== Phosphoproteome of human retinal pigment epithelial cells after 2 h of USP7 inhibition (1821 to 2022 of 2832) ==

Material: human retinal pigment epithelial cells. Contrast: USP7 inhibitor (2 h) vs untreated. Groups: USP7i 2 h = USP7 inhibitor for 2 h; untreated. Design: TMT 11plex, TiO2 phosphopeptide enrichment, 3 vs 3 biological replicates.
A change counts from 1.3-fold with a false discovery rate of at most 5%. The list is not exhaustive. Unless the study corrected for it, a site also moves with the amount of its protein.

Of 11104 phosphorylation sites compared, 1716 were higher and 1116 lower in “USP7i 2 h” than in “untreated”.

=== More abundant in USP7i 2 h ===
- PLEC S1721 [Q15149]	1.5×, 3/3 agree
- ZFC3H1 T766 [O60293]	1.5×, 3/3 agree
- ZYX S344 [Q15942]	1.5×, 3/3 agree
- MKI67 T1764 [P46013]	1.5×, 3/3 agree
- CORO7 S465 [P57737]	1.5×, 3/3 agree
- TACC3 S71 [Q9Y6A5]	1.5×, 3/3 agree
- ALDOA T49 [P04075]	1.5×, 3/3 agree
- PPRC1 S1076 [Q5VV67]	1.5×, 3/3 agree
- DDX3X/DDX3Y S594 [O00571]	1.5×, 3/3 agree
- MDFIC S124 [Q9P1T7]	1.5×, 3/3 agree
- PCM1 S1231 [Q15154]	1.5×, 3/3 agree
- RBM7 S136 [Q9Y580]	1.5×, 3/3 agree
- ACSL3 S683 [O95573]	1.5×, 3/3 agree
- FUBP1 S140 [Q96AE4]	1.5×, 3/3 agree
- MYCBP2 S3478 [O75592]	1.5×, 3/3 agree
- DYNC1I2 T95 [Q13409]	1.5×, 3/3 agree
- AHNAK2 S2666 [Q8IVF2]	1.5×, 3/3 agree
- MATR3 T150 [P43243]	1.5×, 3/3 agree
- NAV1 S322 [Q8NEY1]	1.5×, 3/3 agree
- NUFIP2 S655 [Q7Z417]	1.5×, 3/3 agree
- BCL9L S116 [Q86UU0]	1.5×, 3/3 agree
- MYLK S911 [Q15746]	1.5×, 3/3 agree
- MYCBP2 S2839 [O75592]	1.5×, 3/3 agree
- MCL1 T163 [Q07820]	1.5×, 3/3 agree
- NUFIP2 S692 [Q7Z417]	1.5×, 3/3 agree
- UBA1 S835 [P22314]	1.5×, 3/3 agree
- NAB2 S159 and/or S162 [Q15742]	1.5×, 3/3 agree
- BCAR3 S93 [O75815]	1.5×, 3/3 agree
- DDX3X S606 [O00571]	1.5×, 3/3 agree
- AHNAK T4100 [Q09666]	1.5×, 3/3 agree
- TRUB2 S299 [O95900]	1.5×, 3/3 agree
- GTSE1 S480 [Q9NYZ3]	1.5×, 3/3 agree
- KPNA3 S60 [O00505]	1.5×, 3/3 agree
- DDX52 S22 [Q9Y2R4]	1.5×, 3/3 agree
- RPS14 S139 [P62263]	1.5×, 3/3 agree
- HTATSF1 S387 [O43719]	1.5×, 3/3 agree
- ANKRD17 S1940 [O75179]	1.5×, 3/3 agree
- TJP2 S163 [Q9UDY2]	1.5×, 3/3 agree
- CLASP2 S536 and/or T540 and/or S541 [O75122]	1.5×, 3/3 agree
- TNS3 S1154 [Q68CZ2]	1.5×, 3/3 agree
- PHLDB1 S314 [Q86UU1]	1.5×, 3/3 agree
- KIF2A S100 [O00139]	1.5×, 3/3 agree
- NFXL1 S835 [Q6ZNB6]	1.5×, 3/3 agree
- SHC1 S139 [P29353]	1.5×, 3/3 agree
- CEP170 S654 [Q5SW79]	1.5×, 3/3 agree
- DAB2IP S910 [Q5VWQ8]	1.5×, 3/3 agree
- PFKL S775 [P17858]	1.5×, 3/3 agree
- NIBAN2 S696 [Q96TA1]	1.5×, 3/3 agree
- PHKA2 S735 [P46019]	1.5×, 3/3 agree
- SPRTN S268 [Q9H040]	1.5×, 3/3 agree
- NCOR2 S1479 [Q9Y618]	1.5×, 3/3 agree
- RAD23B S160 [P54727]	1.5×, 3/3 agree
- HNRNPH2 S63 [P55795]	1.5×, 3/3 agree
- MAP4K4 S710 [O95819]	1.5×, 3/3 agree
- EPS15 S324 [P42566]	1.5×, 3/3 agree
- IQSEC2 S393 [Q5JU85]	1.5×, 3/3 agree
- NIBAN2 S691 [Q96TA1]	1.5×, 3/3 agree
- OPTN S342 [Q96CV9]	1.5×, 3/3 agree
- ATXN2L S558 [Q8WWM7]	1.5×, 3/3 agree
- CEP97 S545 [Q8IW35]	1.5×, 3/3 agree
- KIF20A S528 [O95235]	1.5×, 3/3 agree
- CWC22 S831 [Q9HCG8]	1.5×, 3/3 agree
- FMNL3 S480 [Q8IVF7]	1.5×, 3/3 agree
- BCLAF1 S262 [Q9NYF8]	1.5×, 3/3 agree
- WDHD1 S333 [O75717]	1.5×, 3/3 agree
- MAPK3 T202 [P27361]	1.5×, 3/3 agree
- NCOR2 T1891 [Q9Y618]	1.5×, 3/3 agree
- EPHB2 S776 [P29323]	1.5×, 3/3 agree
- ANXA2/ANXA2P2 Y30 [P07355]	1.5×, 3/3 agree
- TUBA1B/TUBA4A S340 [P68363]	1.5×, 3/3 agree
- WDR44 S162 [Q5JSH3]	1.5×, 3/3 agree
- SMTN S514 [P53814]	1.5×, 3/3 agree
- LMNA S423 [P02545]	1.5×, 3/3 agree
- NUDC T108 [Q9Y266]	1.5×, 3/3 agree
- ARHGAP22 S359 [Q7Z5H3]	1.5×, 3/3 agree
- GATAD2B S517 [Q8WXI9]	1.5×, 3/3 agree
- RPL24 S86 [P83731]	1.5×, 3/3 agree
- KSR1/KSR2 S888 [Q8IVT5]	1.5×, 3/3 agree
- TP53BP1 S1426 [Q12888]	1.5×, 3/3 agree
- CIRBP S130 [Q14011]	1.5×, 3/3 agree
- STAT1 S727 [P42224]	1.5×, 3/3 agree
- PML S408 [P29590]	1.5×, 3/3 agree
- SCRIB T1549 [Q14160]	1.5×, 3/3 agree
- KIF3A S687 [Q9Y496]	1.5×, 3/3 agree
- SLC2A1 S465 [P11166]	1.5×, 3/3 agree
- UFD1 S129 [Q92890]	1.5×, 3/3 agree
- PKP2 S154 [Q99959]	1.5×, 3/3 agree
- SON S1076 [P18583]	1.5×, 3/3 agree
- AHNAK2 S337 [Q8IVF2]	1.5×, 3/3 agree
- MARCKS T150 [P29966]	1.5×, 3/3 agree
- TNS1 S1485 [Q9HBL0]	1.5×, 3/3 agree
- FOXP4 T556 [Q8IVH2]	1.5×, 3/3 agree
- MPRIP S891 [Q6WCQ1]	1.5×, 3/3 agree
- SRSF11 S207 [Q05519]	1.5×, 3/3 agree
- ARHGEF17 S79 [Q96PE2]	1.5×, 3/3 agree
- SSB T389 [P05455]	1.5×, 3/3 agree
- EIF4B T500 [P23588]	1.5×, 3/3 agree
- GTSE1 S262 [Q9NYZ3]	1.5×, 3/3 agree
- ZFP36L1 S92 [Q07352]	1.5×, 3/3 agree
- AKAP11 S133 [Q9UKA4]	1.5×, 3/3 agree
- SIPA1L1 S258 [O43166]	1.5×, 3/3 agree

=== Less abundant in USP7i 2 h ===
- NSUN2 S743 [Q08J23]	1.4×, 3/3 agree
- AKT1 S124 [P31749]	1.4×, 3/3 agree
- FAM83D S462 [Q9H4H8]	1.4×, 3/3 agree
- SRSF4 S431 [Q08170]	1.4×, 3/3 agree
- RPRD2 S593 [Q5VT52]	1.4×, 3/3 agree
- ZC3H13 S877 [Q5T200]	1.4×, 3/3 agree
- ESF1 S663 [Q9H501]	1.4×, 3/3 agree
- FAM110A S189 [Q9BQ89]	1.4×, 3/3 agree
- INCENP S106 [Q9NQS7]	1.4×, 3/3 agree
- RAB11FIP4 S298 [Q86YS3]	1.4×, 3/3 agree
- STIM1 S575 [Q13586]	1.4×, 3/3 agree
- CHD2 S1085 and/or T1089 [O14647]	1.4×, 3/3 agree
- SEPTIN10 S440 [Q9P0V9]	1.4×, 3/3 agree
- FIP1L1 S304 [Q6UN15]	1.4×, 3/3 agree
- ANLN S295 [Q9NQW6]	1.4×, 3/3 agree
- WDR62 S1228 [O43379]	1.4×, 3/3 agree
- CAVIN1 S366 [Q6NZI2]	1.4×, 3/3 agree
- SPEN S1222 [Q96T58]	1.4×, 3/3 agree
- FGD6 S1293 [Q6ZV73]	1.4×, 3/3 agree
- SCAF11 S802 [Q99590]	1.4×, 3/3 agree
- MAP1B S1312 [P46821]	1.4×, 3/3 agree
- PI4KB S428 [Q9UBF8]	1.4×, 3/3 agree
- GGA3 S275 [Q9NZ52]	1.4×, 3/3 agree
- CCNL2 S348 [Q96S94]	1.4×, 3/3 agree
- IVNS1ABP S338 [Q9Y6Y0]	1.4×, 3/3 agree
- DENND4A S1015 [Q7Z401]	1.4×, 3/3 agree
- AIMP2 S51 [Q13155]	1.4×, 3/3 agree
- CIC S1340 [Q96RK0]	1.4×, 3/3 agree
- TCOF1 T1270 [Q13428]	1.4×, 3/3 agree
- NBN S509 [O60934]	1.4×, 3/3 agree
- MRGBP S191 [Q9NV56]	1.4×, 3/3 agree
- BCAR1 S428 [P56945]	1.3×, 3/3 agree
- ADAM9 S758 [Q13443]	1.3×, 3/3 agree
- DST S7559 [Q03001]	1.3×, 3/3 agree
- CHD1 S215 and/or S216 [O14646]	1.3×, 3/3 agree
- TBC1D1 S237 [Q86TI0]	1.3×, 3/3 agree
- AKT1 S129 [P31749]	1.3×, 3/3 agree
- SRRM2 S778 [Q9UQ35]	1.3×, 3/3 agree
- GBF1 S1790 [Q92538]	1.3×, 3/3 agree
- NUP93 S767 [Q8N1F7]	1.3×, 3/3 agree
- CCM2 S384 [Q9BSQ5]	1.3×, 3/3 agree
- PHIP S1281 and/or S1283 [Q8WWQ0]	1.3×, 3/3 agree
- AFF4 T674 [Q9UHB7]	1.3×, 3/3 agree
- ZC3H13 S372 [Q5T200]	1.3×, 3/3 agree
- PNISR S290 [Q8TF01]	1.3×, 3/3 agree
- PHLDB2 S513 [Q86SQ0]	1.3×, 3/3 agree
- RBM8A S42 [Q9Y5S9]	1.3×, 3/3 agree
- BCL7C S114 [Q8WUZ0]	1.3×, 3/3 agree
- ELF4 S151 [Q99607]	1.3×, 3/3 agree
- MAK16 S200 [Q9BXY0]	1.3×, 3/3 agree
- TACC1 S44 [O75410]	1.3×, 3/3 agree
- UTP20 S788 [O75691]	1.3×, 3/3 agree
- AHCTF1 S1160 [Q8WYP5]	1.3×, 3/3 agree
- CAP1 S34 [Q01518]	1.3×, 3/3 agree
- MTCL1 S1541 [Q9Y4B5]	1.3×, 3/3 agree
- DOCK5 S1834 [Q9H7D0]	1.3×, 3/3 agree
- RANBP3 S101 [Q9H6Z4]	1.3×, 3/3 agree
- PRR11 S355 [Q96HE9]	1.3×, 3/3 agree
- SIRPA S407 [P78324]	1.3×, 3/3 agree
- MLLT1 S267 [Q03111]	1.3×, 3/3 agree
- LEMD2 S499 [Q8NC56]	1.3×, 3/3 agree
- PRKD1 S549 [Q15139]	1.3×, 3/3 agree
- RALBP1 S645 [Q15311]	1.3×, 3/3 agree
- NAB2 S6 [Q15742]	1.3×, 3/3 agree
- SMG6 S203 [Q86US8]	1.3×, 3/3 agree
- CKAP4 S17 [Q07065]	1.3×, 3/3 agree
- BCL7C S122 [Q8WUZ0]	1.3×, 3/3 agree
- ZC3HAV1 T273 [Q7Z2W4]	1.3×, 3/3 agree
- ADNP S953 [Q9H2P0]	1.3×, 3/3 agree
- MAK16 S199 [Q9BXY0]	1.3×, 3/3 agree
- TNIK S769 [Q9UKE5]	1.3×, 3/3 agree
- ATP13A3 S817 [Q9H7F0]	1.3×, 3/3 agree
- SNTB2 S233 [Q13425]	1.3×, 3/3 agree
- GLYR1 S167 [Q49A26]	1.3×, 3/3 agree
- CLASP1 S572 [Q7Z460]	1.3×, 3/3 agree
- PRPF38B S529 [Q5VTL8]	1.3×, 3/3 agree
- SEC62 S117 [Q99442]	1.3×, 3/3 agree
- SEC23IP S926 [Q9Y6Y8]	1.3×, 3/3 agree
- ITPR3 S2670 [Q14573]	1.3×, 3/3 agree
- VDAC2 S115 [P45880]	1.3×, 3/3 agree
- NUMB T436 [P49757]	1.3×, 3/3 agree
- FOSL1 S265 [P15407]	1.3×, 3/3 agree
- RRBP1 S583 [Q9P2E9]	1.3×, 3/3 agree
- EIF4G3 S1156 [O43432]	1.3×, 3/3 agree
- SETD2 S321 and/or S323 [Q9BYW2]	1.3×, 3/3 agree
- RBMX S352 [P38159]	1.3×, 3/3 agree
- CHAMP1 S476 [Q96JM3]	1.3×, 3/3 agree
- TOP2A S1213 [P11388]	1.3×, 3/3 agree
- MCM6 S271 [Q14566]	1.3×, 3/3 agree
- RB1 T356 [P06400]	1.3×, 3/3 agree
- TMEM245 S15 [Q9H330]	1.3×, 3/3 agree
- CEP170 T734 [Q5SW79]	1.3×, 3/3 agree
- MACROH2A1 S138 [O75367]	1.3×, 3/3 agree
- WDR43 S590 [Q15061]	1.3×, 3/3 agree
- SRRM2 S2132 [Q9UQ35]	1.3×, 3/3 agree
- NOTCH2 S1778 [Q04721]	1.3×, 3/3 agree
- LEO1 S140 [Q8WVC0]	1.3×, 3/3 agree
- DDX21 S89 [Q9NR30]	1.3×, 3/3 agree
- SRRM2 S992 [Q9UQ35]	1.3×, 3/3 agree
- ZC3H18 T162 [Q86VM9]	1.3×, 3/3 agree
- TSC1 S1080 [Q92574]	1.3×, 3/3 agree